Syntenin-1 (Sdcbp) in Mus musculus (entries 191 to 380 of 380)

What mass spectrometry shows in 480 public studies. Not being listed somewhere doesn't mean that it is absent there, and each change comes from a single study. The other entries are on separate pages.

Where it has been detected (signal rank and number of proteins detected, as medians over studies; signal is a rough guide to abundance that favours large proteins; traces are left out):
* thalamus; rank 4400 of 8800 (1 study)
* pancreas; rank 4000 of 7400 (2 studies, 3300 to 4800)
* hepatocytes; rank 4000 of 7100 (2 studies, 3400 to 4500)
* cortex; rank 3500 of 5400 (2 studies, 2800 to 4300)
* embryonic stem cells; rank 3800 of 6200 (10 studies, middle half 3000 to 4400)
* skin; rank 3600 of 5400 (2 studies, 1600 to 5600)
* posterior presomitic mesoderm; rank 4200 of 7400 (1 study)
* activated B cells; rank 4300 of 7800 (2 studies, 3500 to 5100)
* retina; rank 3900 of 6100 (2 studies, 2900 to 5000)
* glomeruli; rank 5000 of 9700 (1 study)
* mIMCD3 cells; rank 3800 of 5500 (1 study)
* intestine; rank 4500 of 7800 (2 studies, 4100 to 4900)
* tenocytes; rank 4000 of 6200 (1 study)
* liver; rank 4400 of 7300 (14 studies, middle half 3900 to 5100)
* liver sinusoidal endothelial cells; rank 4200 of 6500 (1 study)
* B cells; rank 4400 of 6800 (2 studies, 3700 to 5100)
* cortical astrocytes; rank 4400 of 6500 (1 study)
* kidney tubules; rank 4600 of 6600 (1 study)
* podocytes; rank 5000 of 7400 (1 study)
* embryo head; rank 5000 of 7400 (1 study)

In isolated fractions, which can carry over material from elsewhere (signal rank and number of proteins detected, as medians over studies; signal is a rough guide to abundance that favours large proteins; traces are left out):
* B16-F10 cells, extracellular vesicles; rank 4 of 1400 (2 studies, 3 to 4)
* B16-F1R2 cells, extracellular vesicles; rank 4 of 1500 (1 study)
* B16-F1 cells, extracellular vesicles; rank 4 of 1500 (1 study)
* 67NR cells, extracellular vesicles; rank 3 of 510 (1 study)
* Melan-A cells, extracellular vesicles; rank 4 of 830 (1 study)
* HCA1 hepatocellular carcinoma cells, extracellular vesicles; rank 6 of 560 (1 study)
* 4T1 cells, small extracellular vesicles; rank 20 of 3300 (2 studies, 7 to 33)
* RAW264.7 cells, exosomes; rank 10 of 790 (1 study)
* brain endothelial cells, extracellular vesicles; rank 43 of 4900 (1 study)
* T-cell blasts, exosomes; rank 35 of 3100 (1 study)
* C2C12 cells, extracellular vesicles; rank 17 of 540 (1 study)
* K7M2 cells, extracellular vesicles; rank 34 of 700 (1 study)
* RAW264.7 cells, extracellular vesicles; rank 41 of 930 (1 study)
* cultured cancer cell lines, extracellular vesicles; rank 53 of 1400 (1 study)
* RAW264.7 osteoclast-like cells, extracellular vesicles; rank 40 of 610 (1 study)
* AML12 cells, extracellular vesicles; rank 37 of 240 (1 study)
* dermal microvascular endothelial cells, extracellular vesicles; rank 170 of 3300 (1 study)
* cytotoxic T cells, extracellular vesicles; rank 96 of 1100 (2 studies, 64 to 130)
* MIN6 cells, extracellular vesicles; rank 97 of 1100 (1 study)
* keratinocytes, culture medium; rank 58 of 330 (1 study)
* 4T1 cells, microvesicles; rank 69 of 460 (1 study)
* bone marrow-derived macrophages, phagosomes; rank 150 of 2100 (1 study)
* cancer-associated fibroblasts, culture medium; rank 200 of 3400 (1 study)
* 4T1 cells, extracellular vesicles; rank 120 of 1100 (1 study)
* mast cells, secretome; rank 73 of 340 (1 study)
* RAW264.7 cells, phagosomes; rank 220 of 2800 (1 study)
* T-cell blasts, T-cell immunological synaptosomes; rank 240 of 3300 (1 study)
* MC3T3-E1 osteoblasts, extracellular vesicles; rank 110 of 650 (1 study)
* mouse embryonic fibroblasts, extracellular vesicles; rank 88 of 380 (1 study)
* bone marrow c-Kit+ cells, culture medium; rank 150 of 1000 (1 study)
* TKE2 cells, extracellular vesicles; rank 160 of 1200 (1 study)
* E0771 LM2 cells, plasma membrane; rank 270 of 3300 (1 study)
* mast cell intracellular traps, secretome; rank 110 of 440 (1 study)
* reprogrammed hepatocytes, culture medium; rank 250 of 1700 (1 study)
* bone marrow-derived macrophages, extracellular vesicles; rank 180 of 830 (1 study)
* MC38 cells, culture medium; rank 280 of 1800 (1 study)
* bone marrow-derived dendritic cells, phagosomes; rank 330 of 2300 (1 study)
* T cells, extracellular vesicles; rank 170 of 620 (1 study)
* Tm1 cells, culture medium; rank 220 of 940 (1 study)
* embryonic fibroblasts, culture medium; rank 390 of 2200 (2 studies, 200 to 580)
* brain endothelial cells, culture medium; rank 390 of 2000 (1 study)
* MH-S cells, extracellular vesicles; rank 570 of 4300 (1 study)
* J774 macrophages, light membranes; rank 500 of 3100 (1 study)
* cortical neuron neurites, neurites; rank 610 of 4500 (1 study)
* astrocytes, culture medium; rank 540 of 3400 (1 study)
* brain, extracellular vesicles; rank 600 of 3700 (1 study)
* cortical cultures, culture medium; rank 560 of 2500 (1 study)
* brain and spinal cord, myelin; rank 820 of 4400 (1 study)
* bone marrow, membranes; rank 1200 of 8500 (1 study)
* bone marrow, cytoplasm; rank 1200 of 7300 (1 study)
* hepatic stellate cells, membranes; rank 960 of 3900 (1 study)
* cortical neuron soma, soma; rank 1400 of 5800 (1 study)
* lung, nuclear extract; rank 1600 of 7400 (1 study)
* hippocampus, cytosol; rank 1700 of 7800 (1 study)
* hippocampus, synaptosomes; rank 2100 of 8100 (1 study)
* cerebral cortex, cytosol; rank 2200 of 8200 (1 study)
* brain microvessels, microvascular fragments; rank 2400 of 9100 (1 study)

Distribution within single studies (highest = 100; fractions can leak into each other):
* cultured microglia 100, BV-2 cells 24, microglia 7
* heart 100, spleen 50, bone marrow 41, brain 38, down to small intestine 13
* dorsal root ganglion 100, sciatic nerve 72, dorsal spinal cord 55, paw skin 15
* hippocampus 100, septum 67, frontal cortex 66, cerebellum 62, down to olfactory bulb 39
* fractions of 4T1 cells: small extracellular vesicles 100, motile vesicles 6, large extracellular vesicles 2, blebbisomes 2, down to 2800 g pellet 1

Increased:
* low-quality vs standard-quality feeder layer, medium at 6 h — conditioned medium of lethally irradiated mouse 3T3-J2 fibroblast feeder cells — 2.5x (n=3)
* low-quality vs standard-quality feeder layer, medium at 16 h — conditioned medium of lethally irradiated mouse 3T3-J2 fibroblast feeder cells — 4.4x (n=3)
* Lactobacillus reuteri lysate vs untreated, day 8 of differentiation — 3T3-L1 adipocytes differentiated in culture — 2.5x (n=4)
* LPS + IL-4 stimulation vs naive — primary B cells from mouse lymph nodes, activated in culture — 2.1x (n=3)
* TLR9 ligand added vs none, in wild-type B cells stimulated with anti-IgM and anti-CD40 — splenic CD23+ B cells from mice, purified and stimulated in vitro — 1.7x (n=4)
* TLR9 ligand added vs none, in Rock1 knockout B cells stimulated with anti-IgM and anti-CD40 — splenic CD23+ B cells from mice, purified and stimulated in vitro — 1.9x (n=4)
* anti-CD40 (40 h) vs naive — B cells purified from lymph nodes of adult C57BL/6 mice — 1.6x (n=3)
* anti-CD40 + IL-4 (40 h) vs naive — B cells purified from lymph nodes of adult C57BL/6 mice — 1.9x (n=3)
* 4 weeks vs 1 week of age — brain of C57BL/6J mice — 2x (n=9)
* FOXK1 overexpression vs empty vector, non-stimulated — primary CD4+ T cells from mice transduced with a Foxk1 vector vs primary CD4+ T cells from mice transduced with an empty vector — 1.5x (n=4)
* CD3/CD28 activation for 24 h vs non-stimulated, empty vector — primary CD4+ T cells from mice transduced with an empty vector — 1.9x (n=4)
* CD3/CD28 activation for 48 h vs non-stimulated, empty vector — primary CD4+ T cells from mice transduced with an empty vector — 2.6x (n=4)
* CD3/CD28 stimulation for 48 h vs not stimulated, Foxk1 knockout — CD8+ T cells from wild-type mice — 5.2x (n=4)
* germ-free vs conventional microbiota — cecum of adult female C57BL/6J mice — 3.2x (n=7)
* DSS colitis day 10 vs healthy — decellularized extracellular matrix of colon from mice — 2.9x (n=5)
* DSS colitis day 80 vs healthy — decellularized extracellular matrix of colon from mice — 2.8x (n=5)
* wild-type C. rodentium-attached cells (6 dpi) vs uninfected — EpCAM+ colonic epithelial cells sorted from distal colon of C57BL/6 mice — 1.4x (n=3)
* CYLD-deficient vs wild-type, day 4 of reprogramming — mouse embryonic fibroblasts and early iPSC colonies during reprogramming with Yamanaka factors — 1.5x (n=3)
* Dmxl1 and Dmxl2 double knockout vs control sgRNA — conditioned Opti-MEM medium (secretome) of doxycycline-induced Cas9 mouse embryonic fibroblasts — 2.3x (n=5)
* 8 weeks high-fat diet vs 8 weeks regular chow — epididymal visceral white adipose tissue of mice — 12x (n=5)
* 4 weeks high-fat diet then 4 weeks chow vs 8 weeks regular chow — epididymal visceral white adipose tissue of mice — 11x (n=5)
* 120 h vs 0 h — mouse embryonic stem cell-derived gastruloids — quantified only in 120 h (n=3)
* heterozygous Chchd10 mutant knock-in vs wild type — heart tissue of mice — 1.4x (n=4)
* aged (24 months) vs young (2 months) — decellularized extracellular matrix of heart tissue from mice — 1.6x (n=3)
* Rbm20-R636Q homozygous (DCM) vs wild type, both given PBS — hearts of mice — 1.3x (n=4)
* Alpk3 W1538X mutant (control AAV9) vs wild type — hearts of adult C57BL/6J mice — 1.5x (n=5)
* Rbm20 P635L knock-in vs wild type — NP-40 soluble fraction of left ventricles of 14-17 week old mice — 1.3x (n=6)
* transfected Kdo2-lipid A (1 ng/mL, 24 h) vs untreated — immortalized bone-marrow-derived macrophages from mice — 1.6x (n=3)
* Pam3CSK4 priming then transfected Kdo2-lipid A vs untreated — immortalized bone-marrow-derived macrophages from mice — 2.3x (n=3)
* Pam3CSK4 priming then transfected lipid IVa vs untreated — immortalized bone-marrow-derived macrophages from mice — 1.7x (n=3)
* differentiated enterocyte-like state (Wnt inhibition with IWP-2) vs crypt-like state (Wnt stimulation with CHIR99021) — mini-gut organoids grown from mouse Lgr5+ intestinal stem cells in Matrigel — 3x (n=3)
* differentiated (Wnt inhibition, IWP-2) vs crypt-like (Wnt stimulation, CHIR99021) — mini-gut organoids grown in Matrigel from mouse Lgr5+ intestinal stem cells — 3x (n=3)
* liver-specific Uox knockout vs control — kidney of mice with hepatocyte-specific Uox deletion and control mice — 3.2x (n=6)
* high-fat diet, L-NAME and chronic hypoxia vs standard chow diet — left ventricle of adult mice — 1.7x (n=5)
* Slc6a6 (TauT) knockout vs wild type — Lin-negative leukemia stem cells sorted from spleens of leukemic mice — 1.7x (n=5)
* CCl4 vs olive oil control — liver of male C57BL/6 mice — 1.4x (n=3)
* hepatocyte-specific Atg7 knockout vs control — cytoplasmic fraction of livers from 3-month-old C57BL/6 mice — 3.5x
* old (24 months) vs young (3 months) — whole lung of C57BL/6 mice — 2.4x (n=4)
* bleomycin-induced fibrosis at day 28 vs healthy day 0 — lung tissue of mice — 1.5x (n=4)
* bleomycin vs saline, in Vcan heterozygous mice — lung tissue of mice — 2.6x (n=3)
* IgE and IL-4 vs untreated — cultured primary mouse mast cells — 1.8x (n=4)
* osmotic stress (sucrose 450 mosm/L, 24 h) vs control medium, both mock transfected — mouse embryonic fibroblast (MEF) cells — 5.1x (n=5)
* osmotic stress (sucrose 450 mosm/L, 24 h) vs control medium, both Bpgm knockdown — mouse embryonic fibroblast (MEF) cells — 5.6x (n=5)
* APP NL-G-F knock-in vs wild type, 12 months old — CD11b-positive microglia isolated from cerebrum of mice — 2.2x (n=3)
* Cln3Δex7/8 homozygous vs control, at 12 months of age — acutely isolated (CD11b MACS) microglia from mice — 2.4x (n=4)
* bafilomycin A1 vs mock — MutuDC dendritic cell line from mouse — 2.4x (n=3)
* postnatal day 5 vs day 2 — oocytes isolated from mouse ovaries — 1.8x (n=6)
* postnatal day 10 vs day 5 — oocytes isolated from mouse ovaries — 3.9x (n=6)
* postnatal day 15 vs day 10 — oocytes isolated from mouse ovaries — 1.7x (n=6)
* cerulein-induced acute pancreatitis vs sham — pancreas of mice — 2.7x (n=6)
* beta-cell Vps41 knockout vs floxed control — pancreatic islets of female mice — 7.2x (n=3)
* IFN-γ and LPS (24 h) vs untreated — mouse RAW264.7 macrophage cell line — 4.2x (n=3, technical repeats)
* high-fat diet, L-NAME and chronic hypoxia vs standard chow diet — right ventricle of adult mice — 1.6x (n=4)
* 14-week-old vs 4-week-old females — sciatic nerve of C57BL/6J mice — 1.5x (n=3)
* early pachytene vs zygotene spermatocytes — sorted male germ cells from mouse testis — 1.7x (n=3)
* high-fat diet vs control diet — visceral white adipose tissue of adult male C57BL/6 mice — 3.3x (n=6)
* high-fat diet in low responders vs control diet — visceral white adipose tissue of adult male C57BL/6 mice — 2.2x (n=6)

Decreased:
* trametinib plus nintedanib (7 days) vs untreated — secreted proteins in concentrated culture supernatant of mouse 9091 pancreatic cancer cells — 1.7x (n=3)
* diet-induced obesity (high-fat diet) vs normal chow control — brown adipose tissue of adult male C57BL/6J mice — 1.6x (n=6)
* Igf2 GGCT motif deletion vs wild type — C2C12 mouse myoblast cell lysates — 2.1x
* Beng50 vs untreated, wild-type cells — cultured mouse cells with wild-type ZNG1 — 1.5x (n=4)
* ZNG1 mutant vs wild type, both with Beng50 — cultured mouse cells with mutant ZNG1 vs cultured mouse cells with wild-type ZNG1 — 1.7x (n=4)
* Usp30 knockout vs wild type, IL-2 maintained — in vitro activated cytotoxic T lymphocytes from mouse, maintained in IL-2 — 1.6x (n=4)
* Usp30 knockout vs wild type, both restimulated with anti-CD3 for 4.5 h plus cycloheximide — in vitro activated cytotoxic T lymphocytes from mouse, maintained in IL-2 — 1.7x (n=4)
* cycloheximide vs none, during 4.5 h anti-CD3 restimulation, wild type — in vitro activated cytotoxic T lymphocytes from mouse, maintained in IL-2 — 1.6x (n=4)
* cycloheximide vs none, during 4.5 h anti-CD3 restimulation, Usp30 knockout — in vitro activated cytotoxic T lymphocytes from mouse, maintained in IL-2 — 2.2x (n=4)
* doxycycline (4.5 h) vs untreated, both restimulated with anti-CD3 — mouse cytotoxic T lymphocytes (CD8+ effector T cells) expanded in culture — 1.6x (n=4)
* day 3 vs day 0 of reprogramming, CYLD-deficient — mouse embryonic fibroblasts and early iPSC colonies during reprogramming with Yamanaka factors — 1.9x (n=3)
* 1.5 mM IMT (48 h) vs untreated control — mouse embryonic fibroblasts — 1.6x (n=4)
* Coxiella burnetii infection vs uninfected — extracellular vesicles from J774 mouse macrophage cultures — 3.9x
* Foxn1 overexpression vs GFP control, both in normoxia — cultured mouse keratinocytes co-cultured with dermal fibroblasts — 1.6x
* Foxn1 overexpression vs GFP control, both in hypoxia — cultured mouse keratinocytes co-cultured with dermal fibroblasts — 1.6x
* 4 weeks vs 1 week of age — kidney of C57BL/6J mice — 2.7x (n=10)
* ethanol vs untreated, in Bbs4 knockout cells — mouse kidney medullary (KM) cells — quantified only in Bbs4 KO untreated (n=3)
* Cideb ASO vs control ASO, both on CDAHFD — liver of mice fed a choline-deficient, L-amino acid-defined, high-fat diet — 1.7x (n=6)
* 32 °C vs 37 °C, both in 350 mOsm/l medium — quiescent primary lung fibroblasts from mice, grown to confluence in culture — 1.3x (n=2)
* Ba-EVs (periodontitis model) vs control EVs — extracellular vesicles from mouse macrophage cultures — 2.2x (n=3)
* low arginine vs normal arginine medium, both with DMSO — mouse MBEC4 brain microvascular endothelial cells — 1.5x (n=3)
* Ndufs4 knockout vs non-targeting control — allograft tumors of mouse melanoma cells grown in C57BL/6 mice — 2.3x (n=4)
* tirapazamine-resistant subline (kept in 5 µM tirapazamine) vs parental line — mouse MH22a hepatoma cells — 1.4x (n=3)
* valinomycin with oleic acid vs valinomycin alone — mouse NIH-3T3 fibroblasts — 1.6x (n=3)
* 4 weeks vs 1 week of age — spleen of C57BL/6J mice — 1.8x (n=10)

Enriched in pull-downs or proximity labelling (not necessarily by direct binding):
* Advillin-Cre TurboID vs Cre-negative control, both given biotin water — streptavidin pull-downs from L3-L5 dorsal root ganglia of adult mice fed biotin water — quantified only in TurboID neurons (n=8)
* HDAC1-FLAG pull-down vs control pull-down — anti-FLAG pull-downs from mouse embryonic fibroblasts — 3x (n=4)
* LysoTag lysosome IP vs mock IP, wild-type VPS35 — anti-HA pull-downs from immortalized mouse embryonic fibroblasts — 17x (n=6)
* LysoTag lysosome IP vs mock IP, VPS35 D620N — anti-HA pull-downs from immortalized mouse embryonic fibroblasts — 19x (n=6)
* LysoTag lysosome IP vs mock IP — anti-HA pull-downs from homozygous VPS35 D620N knock-in mouse embryonic fibroblasts — 13x (n=6)
* TMEM192-3xHA anti-HA LysoIP vs untagged background, cells without human APOE — anti-HA lysosome immunoprecipitates from mouse Neuro-2a neuroblastoma cells — 26x (n=3)
* TMEM192-3xHA anti-HA LysoIP vs untagged background, cells expressing human APOE3 — anti-HA lysosome immunoprecipitates from mouse Neuro-2a neuroblastoma cells — 26x (n=3)
* TMEM192-3xHA anti-HA LysoIP vs untagged background, cells expressing human APOE4 — anti-HA lysosome immunoprecipitates from mouse Neuro-2a neuroblastoma cells — 27x (n=3)
* 3XFLAG-YAP pull-down vs 3XFLAG-Ruby pull-down — anti-FLAG pull-downs from conditionally immortalized mouse podocytes (hsMPs) expressing 3XFLAG-tagged protein — quantified only in YAP bait (n=5)
* CHD1 antibody pull-down vs IgG control pull-down — anti-CHD1 pull-downs of crosslinked chromatin from mouse prostate adenocarcinoma epithelial cells vs anti-IgG pull-downs of crosslinked chromatin from mouse prostate adenocarcinoma epithelial cells — quantified only in CHD1 RIME (n=2)
* Anxa1-Cre APEX2 pull-down vs Cre-negative control, Lrrk2 G2019S vehicle — streptavidin pull-downs of APEX2-biotinylated proteins from the substantia nigra pars compacta of adult mice with Anxa1-Cre-targeted dopamine neurons — quantified only in G2019S vehicle (n=3)

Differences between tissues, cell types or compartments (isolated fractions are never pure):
* big EVs vs small EVs — Mus musculus 4T1 cells — 8.3x lower (n=3)
* MoVes vs small EVs — extracellular vesicles from mouse 4T1 breast cancer cells — 16x lower (n=3)
* MoVes vs large EVs — extracellular vesicles from mouse 4T1 breast cancer cells — 2.2x higher (n=3)
* isolated brain endothelial cells vs full brain tissue — Mus musculus — 1.6x lower (n=4)
* dorsal spinal cord vs dorsal root ganglia — Mus musculus — 1.8x lower (n=6)
* hippocampus vs cerebral cortex — Mus musculus — 1.6x higher (n=16)
* abscess vs cortex, 4 days post infection — Mus musculus — 4.2x higher (n=3)
* lung vs liver, ZT10 — Mus musculus nuclear extract — 1.6x higher (n=3)
* preCFU-E vs preMegE, both wild type — Mus musculus — 1.6x higher (n=3)
* TIS vs parental cell lysate — Mus musculus T-cell blasts — 200x higher (n=3)
* exosomes vs parental cell lysate — Mus musculus T-cell blasts — 2100x higher (n=3)
* TIS vs parental cell lysate — Mus musculus T-cell blasts — 140x higher (n=3)
* exosomes vs parental cell lysate — Mus musculus T-cell blasts — 410x higher (n=3)

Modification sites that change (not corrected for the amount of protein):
* S6 phosphorylation (O08992): day 3 vs day 1 after plating, Erk1 R84H — mouse NIH3T3 cell clones stably expressing human Erk1 — 2.2x higher (n=3)
* S6 phosphorylation (O08992): full-length Fgfr2 overexpression vs GFP — mouse NMuMG mammary epithelial cells stably expressing the indicated construct — 1.6x higher (n=4)